## Staphylococcus aureus gyrB DNA gyrase subunit B [Q2G274]

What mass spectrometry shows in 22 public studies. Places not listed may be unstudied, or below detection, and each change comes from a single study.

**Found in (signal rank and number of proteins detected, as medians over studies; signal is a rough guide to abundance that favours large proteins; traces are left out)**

  cultured cells [rank 270 of 1300 (20 studies, middle half 200 to 360)]

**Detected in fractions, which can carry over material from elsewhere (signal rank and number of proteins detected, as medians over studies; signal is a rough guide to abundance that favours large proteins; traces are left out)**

  cultured cells, insoluble fraction [rank 120 of 600 (1 study)]
  cultured cells, cytoplasm [rank 140 of 730 (1 study)]
  cultured cells, cell surface [rank 210 of 750 (1 study)]

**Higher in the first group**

  6 µM L15 (5 h) vs DMSO [Staphylococcus aureus USA300 Lac (JE2) cells]: 1.7× (n=4)
  growth in milk vs growth on BHI [Staphylococcus aureus JE2 (MRSA) cultures grown on agar]: 1.6× (n=5)
  growth in milk vs growth on bovine serum [Staphylococcus aureus JE2 (MRSA) cultures grown on agar]: 2.2× (n=5)
  TiO2 nanotube surface vs plain 3D-printed titanium surface [Staphylococcus aureus NCTC 8325 bacteria adhered to 3D-printed Ti-6Al-4V ELI surfaces for 8 h]: 1.5× (n=3)

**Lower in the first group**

  500 µM 2,2-dipyridyl (6 h) vs untreated [Staphylococcus aureus USA300 LAC wild-type cells grown in TSB]: 1.5× (n=3)
  6 h vs 3 h of growth [secreted proteins from Staphylococcus aureus USA300 LAC cultures grown in TSB]: 1.9× (n=4)